PF3D7_1208600 (Mitochondrial import inner membrane translocase subunit), Plasmodium falciparum

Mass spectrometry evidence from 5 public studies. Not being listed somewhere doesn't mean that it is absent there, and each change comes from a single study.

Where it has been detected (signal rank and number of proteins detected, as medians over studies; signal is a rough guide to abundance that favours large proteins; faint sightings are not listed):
* stage V gametocytes | #660 of 2300 (1 study)
* asexual blood stage (Plasmodium falciparum with Homo sapiens) | #1300 of 5900 (1 study)
* cultured cells | #1000 of 3800 (2 studies, 860 to 1200)
* cultured cells (Plasmodium falciparum with Homo sapiens) | #870 of 2500 (1 study)
* gametocytes | #1700 of 4300 (1 study)